Disintegrin and metalloproteinase domain-containing protein 10 (adam10a), Danio rerio [A0A0R4IVX1]

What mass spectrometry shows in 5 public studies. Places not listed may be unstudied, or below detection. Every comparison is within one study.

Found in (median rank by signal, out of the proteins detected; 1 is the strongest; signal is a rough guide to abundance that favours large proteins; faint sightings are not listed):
  gastrointestinal tract | no. 240 of 1700 (1 study)
  atrium | no. 1000 of 5300 (1 study)
  ventricle | no. 1200 of 5000 (1 study)
  larval trunk | no. 2300 of 5700 (1 study)
  sperm | no. 2500 of 4700 (1 study)
  PAC2 cells | no. 4400 of 6400 (1 study)

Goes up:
  zebrafish PAC2 embryonic cell line cultured cells | day 14 (stationary phase) vs day 8 (exponential phase) | 1.8× (n=4)
  zebrafish PAC2 embryonic cell line cultured cells | day 28 (late stationary phase) vs day 4 (early exponential phase) | 2.1× (n=3)
  zebrafish PAC2 embryonic cell line cultured cells | day 18 (early stationary phase) vs day 7 (mid-exponential phase) | 1.9× (n=3)